PA3249 (Probable transcriptional regulator), Pseudomonas aeruginosa

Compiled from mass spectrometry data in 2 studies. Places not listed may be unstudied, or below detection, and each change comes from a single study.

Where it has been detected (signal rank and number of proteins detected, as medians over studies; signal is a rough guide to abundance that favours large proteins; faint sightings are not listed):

- cultured cells | rank 2600 of 3800 (1 study)

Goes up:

- 10 µM D3 vs DMSO — Pseudomonas aeruginosa PAO1 cells — 1.5-fold (n=4)

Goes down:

- oxaborole-resistant mutant 10 vs wild type — Pseudomonas aeruginosa cultured in LB medium to early stationary phase — 3.3-fold (n=4)